CNAG_06400 – Plasma membrane ATPase in Cryptococcus neoformans

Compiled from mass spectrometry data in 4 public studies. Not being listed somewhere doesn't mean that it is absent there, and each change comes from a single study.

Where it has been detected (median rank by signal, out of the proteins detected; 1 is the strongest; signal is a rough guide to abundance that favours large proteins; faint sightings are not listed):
  cultured cells — #15 of 2700 (3 studies, 15 to 100)

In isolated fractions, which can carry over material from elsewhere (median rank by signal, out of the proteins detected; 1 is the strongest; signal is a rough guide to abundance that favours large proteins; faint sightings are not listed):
  cultured cells, cytoplasm — #120 of 820 (1 study)

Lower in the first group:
  DMEM at 37°C and 5% CO2 vs YPD at 30°C, wild type, in Cryptococcus neoformans KN99 cells: 2x (n=4)